== Ring finger protein 149 (Rnf149) in Rattus norvegicus ==

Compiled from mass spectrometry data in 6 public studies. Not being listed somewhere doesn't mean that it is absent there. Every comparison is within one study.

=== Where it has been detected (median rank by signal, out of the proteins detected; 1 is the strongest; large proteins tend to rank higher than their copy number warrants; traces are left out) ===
- urine | no. 1300 of 1900 (1 study)
- NR8383 cells | no. 3700 of 6000 (1 study)
- bone marrow mesenchymal stromal cells | no. 5000 of 7300 (1 study)

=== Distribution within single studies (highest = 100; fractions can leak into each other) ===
- angiotumoroids 100, microvascular fragment spheroids 77, tumor cell spheroids 28

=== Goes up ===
- angiotumoroid (tumor cells plus microvascular fragments) vs tumor cell spheroid — angiotumoroids of primary rat breast tumor cells co-cultured with adipose-derived microvascular fragments in low-attachment culture vs spheroids of primary rat breast tumor cells grown in low-attachment culture — 3.6× (n=4)
- iE-DAP (24 h) vs untreated — rat alveolar macrophage NR8383 cells — 1.6× (n=4)
- 3D spheroid culture vs 2D monolayer culture — primary cells from DMBA-induced mammary tumours of female Wistar rats, expanded in culture — 1.8× (n=5)

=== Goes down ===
- 7-day myotubes vs undifferentiated myoblasts — membrane-enriched fraction of rat L6 myoblast cell line differentiated into myotubes — 1.4× (n=3)